== N-terminal acetyltransferase B complex auxiliary subunit NAA25 (NAA25) in Arabidopsis thaliana ==

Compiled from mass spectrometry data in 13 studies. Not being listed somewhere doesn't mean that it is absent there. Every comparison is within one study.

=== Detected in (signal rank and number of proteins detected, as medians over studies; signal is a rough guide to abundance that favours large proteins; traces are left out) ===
* root; rank 2700 of 6200 (4 studies, 1300 to 4700)
* seedling; rank 2800 of 6100 (5 studies, 760 to 2900)
* seed; rank 4200 of 7800 (1 study)
* shoot; rank 3900 of 6000 (3 studies, 2100 to 4300)

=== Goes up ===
* 3-day-old Arabidopsis thaliana seedlings | bpg2 mutant with heterozygous uS10c deletion vs wild type | 2.1-fold (n=3)

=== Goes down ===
* Arabidopsis thaliana Col-0 plants | carbon starvation vs control with carbon | 4-fold (n=4)
* Arabidopsis thaliana plants | carbon starvation vs control with carbon, in atg8 nine-gene mutant | 2.3-fold (n=4)